**Mycolicibacterium smegmatis MaoC family protein (MSMEG_1341)**

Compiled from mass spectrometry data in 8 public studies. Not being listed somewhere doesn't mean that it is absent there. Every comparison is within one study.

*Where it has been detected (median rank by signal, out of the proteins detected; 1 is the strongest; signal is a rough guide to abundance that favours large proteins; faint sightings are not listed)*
• cultured cells; #280 of 2800 (7 studies, 160 to 1100)

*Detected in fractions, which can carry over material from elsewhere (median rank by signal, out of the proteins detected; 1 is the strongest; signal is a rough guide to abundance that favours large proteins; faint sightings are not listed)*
• cultured cells, ribosomes; #450 of 3100 (1 study)
• cultured cells, soluble fraction; #400 of 1600 (1 study)